## Chorismate synthase ARO2 (ARO2), Saccharomyces cerevisiae [P28777]

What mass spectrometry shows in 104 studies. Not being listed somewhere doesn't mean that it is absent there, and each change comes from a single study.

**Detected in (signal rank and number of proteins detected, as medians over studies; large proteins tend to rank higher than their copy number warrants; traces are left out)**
- cultured cells; no. 340 of 2800 (94 studies, middle half 270 to 440)
- meiotic cells; no. 830 of 2600 (1 study)
- colonies; no. 860 of 2500 (1 study)

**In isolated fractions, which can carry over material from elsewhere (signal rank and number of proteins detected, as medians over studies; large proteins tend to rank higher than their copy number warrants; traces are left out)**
- cultured cells, crude membranes; no. 58 of 3500 (1 study)
- cultured cells, 78,000 g pellet; no. 130 of 2800 (1 study)
- cultured cells, 24,000 g pellet; no. 210 of 3400 (1 study)
- cultured cells, soluble fraction; no. 270 of 2200 (4 studies, 210 to 420)
- cultured cells, 12,000 g pellet; no. 350 of 3600 (1 study)
- cultured cells, cytosol; no. 350 of 2600 (1 study)
- cultured cells, nucleus; no. 440 of 3400 (1 study)
- cultured cells, 6,000 g pellet; no. 650 of 4000 (1 study)
- cultured cells, vacuoles; no. 550 of 2100 (1 study)
- cultured cells, mitochondria; no. 790 of 3500 (2 studies, 780 to 800)
- cultured cells, 3,000 g pellet; no. 830 of 3900 (1 study)
- cultured cells, 1,000 g pellet; no. 970 of 3900 (1 study)
- cultured cells, insoluble fraction; no. 870 of 3000 (2 studies, 800 to 950)
- cultured cells, chromatin; no. 1200 of 4600 (1 study)

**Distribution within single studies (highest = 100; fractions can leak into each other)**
- fractions of cultured cells: crude membranes 100, whole 51, ER membranes, Rtn1 immunoisolation 23, carbonate-washed membranes 4
- fractions of cultured cells: 100 kDa filter retentate 100, 50 kDa filter retentate 95, 30 kDa filter retentate 10
- fractions of cultured cells: 78,000 g pellet 100, 24,000 g pellet 38, cytosol 23, 12,000 g pellet 20, down to 1,000 g pellet 9

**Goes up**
- 37 °C for 60 min vs 25 °C, Hsf1-depleted Msn2/4-deleted cells — Saccharomyces cerevisiae cells — 1.9-fold (n=3)
- Hsf1 depletion with Msn2/Msn4 deletion vs wild type, at 37 °C for 60 min — Saccharomyces cerevisiae cells — 2.6-fold (n=3)
- 42 °C for 30 min vs 25 °C, Hsf1-depleted Msn2/4-deleted cells — Saccharomyces cerevisiae anchor-away strain cells — 1.8-fold (n=3)
- Hsf1 depletion with Msn2/Msn4 deletion vs control strain, at 37 °C for 30 min — Saccharomyces cerevisiae anchor-away strain cells — 1.5-fold (n=3)
- desiccated and rehydrated soluble fraction vs total lysate — clarified lysate of Saccharomyces cerevisiae BY4742 cells from log-phase culture — 2.4-fold (n=3)

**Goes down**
- ethanol vs glucose as carbon source, wild type — Saccharomyces cerevisiae cells — 1.7-fold (n=4)

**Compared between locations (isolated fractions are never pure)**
- Elo3-isolated ER membranes vs whole cell lysate — Saccharomyces cerevisiae cells expressing Elo3 bait grown in SCD complete medium — 7.6-fold lower (n=3)
- Rtn1-isolated ER membranes vs whole cell lysate — Saccharomyces cerevisiae cells expressing Rtn1 bait grown in SCD complete medium — 7-fold lower (n=3)

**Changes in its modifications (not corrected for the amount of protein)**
- S135 phosphorylation (P28777): nitrogen starvation vs exponential growth, wild type — Saccharomyces cerevisiae wild-type cells grown in synthetic dextrose complete medium — 2.2-fold lower (n=6)
- S259 phosphorylation (P28777): nitrogen starvation vs exponential growth, wild type — Saccharomyces cerevisiae wild-type cells grown in synthetic dextrose complete medium — 2.3-fold higher (n=6)